HECT-type E3 ubiquitin transferase (eel-1) in Caenorhabditis elegans

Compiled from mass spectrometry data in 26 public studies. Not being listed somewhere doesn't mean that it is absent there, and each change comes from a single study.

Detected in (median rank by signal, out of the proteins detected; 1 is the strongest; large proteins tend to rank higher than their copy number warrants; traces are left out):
- embryo — no. 240 of 1900 (1 study)
- whole animal — no. 530 of 4300 (3 studies, 420 to 620)
- young adult — no. 540 of 3000 (4 studies, 70 to 830)
- dauer larva — no. 720 of 3100 (1 study)
- whole organism — no. 910 of 4100 (6 studies, 530 to 1700)
- whole body — no. 1000 of 4900 (6 studies, 110 to 1800)
- larva — no. 860 of 3300 (1 study)
- gonad — no. 790 of 2500 (1 study)
- whole worm — no. 840 of 1400 (1 study)
- adult worm — no. 1100 of 2100 (1 study)

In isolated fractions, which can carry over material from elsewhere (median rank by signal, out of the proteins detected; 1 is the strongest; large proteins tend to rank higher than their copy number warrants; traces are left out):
- whole animal, insoluble fraction — no. 530 of 3900 (1 study)
- whole-animal lysate, insoluble fraction — no. 520 of 2700 (1 study)
- whole-animal lysate, soluble fraction — no. 820 of 4000 (1 study)

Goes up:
- insoluble fraction of lysate from non-synchronized hsp-17 deletion Caenorhabditis elegans heated at 37 °C | added Sip1 vs no added chaperone | 1.6x (n=4)

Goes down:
- soluble fraction of lysate from non-synchronized hsp-17 deletion Caenorhabditis elegans heated at 37 °C | added Sip1 vs no added chaperone | 1.5x (n=4)
- whole adult C. elegans worms | day 5 vs day 1 of adulthood, wild type | 1.7x (n=4)
- whole adult C. elegans worms | daf-2(e1370) vs wild type, both at day 15 of adulthood | 1.6x (n=4)
- whole adult Caenorhabditis elegans npr-8 mutant worms | Pseudomonas aeruginosa PA14 infection vs E. coli OP50 in npr-8 mutant worms | 2.1x (n=5)

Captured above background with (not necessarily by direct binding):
- immunoprecipitates from wild-type Caenorhabditis elegans at day 5 of adulthood | anti-Lys48-linked polyubiquitin IP vs anti-FLAG control IP | quantified only in K48 polyUb IP (n=3)
- antiserum co-immunoprecipitations from lysate of mixed-stage Caenorhabditis elegans worms | Sip1 pull-down vs pre-immune serum control, at 20 °C | 4.4x (n=3)
- antiserum co-immunoprecipitations from lysate of mixed-stage Caenorhabditis elegans worms | Hsp16.2 pull-down vs pre-immune serum control, at 20 °C | 5.7x (n=3)
- antiserum co-immunoprecipitations from lysate of mixed-stage Caenorhabditis elegans worms | Sip1 pull-down vs pre-immune serum control, at 37 °C | 3.2x (n=3)
- antiserum co-immunoprecipitations from lysate of mixed-stage Caenorhabditis elegans worms | Hsp16.2 pull-down vs pre-immune serum control, at 37 °C | 3.1x (n=3)

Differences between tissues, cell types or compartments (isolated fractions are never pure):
- Caenorhabditis elegans | gonad vs intestine, single-worm tissue | 6.5x higher (n=6)
- Caenorhabditis elegans | gonad vs intestine, tissue pooled from five worms | 6.1x higher (n=4)
- Caenorhabditis elegans | gonad vs intestine | 8.7x higher (n=3)